Title: Burkholderia cenocepacia BCAS0292 (Inclusion body protein)

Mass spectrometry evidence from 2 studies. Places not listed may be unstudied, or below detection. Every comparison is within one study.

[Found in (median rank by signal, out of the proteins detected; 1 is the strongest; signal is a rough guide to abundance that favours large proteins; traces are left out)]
cultured cells  no. 270 of 2200 (2 studies, 73 to 480)

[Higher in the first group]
pglL complemented vs pglL deletion — Burkholderia cenocepacia K56-2 whole cells grown in LB — 2.4x (n=5)

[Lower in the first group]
pglL deletion vs wild type — Burkholderia cenocepacia K56-2 whole cells grown in LB — 5.6x (n=5)
OGC deletion vs wild type — Burkholderia cenocepacia K56-2 whole cells grown in LB — 6.5x (n=5)
pglL and OGC double deletion vs wild type — Burkholderia cenocepacia K56-2 whole cells grown in LB — 4.6x (n=5)